SLC25A3 – Solute carrier family 25 member 3, Chlorocebus sabaeus

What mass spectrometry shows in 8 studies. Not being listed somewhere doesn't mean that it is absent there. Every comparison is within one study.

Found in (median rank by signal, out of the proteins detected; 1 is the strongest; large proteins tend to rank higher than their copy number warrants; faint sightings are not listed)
  COS-7 cells | rank 340 of 7900 (1 study)
  Vero E6 cells (Chlorocebus sabaeus with Severe acute respiratory syndrome coronavirus 2) | rank 250 of 2900 (6 studies, 160 to 340)
  Vero E6 cells | rank 550 of 5100 (2 studies, 180 to 910)

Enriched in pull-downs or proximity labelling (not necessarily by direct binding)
  anti-GFP pull-downs from transfected COS7 cells | GFP-Rac1 Q61L pull-down vs GFP alone | quantified only in Rac1 Q61L (n=3)
  anti-GFP pull-downs from transfected COS7 cells | GFP-Rac1 P29S/Q61L pull-down vs GFP alone | quantified only in Rac1 P29S/Q61L (n=3)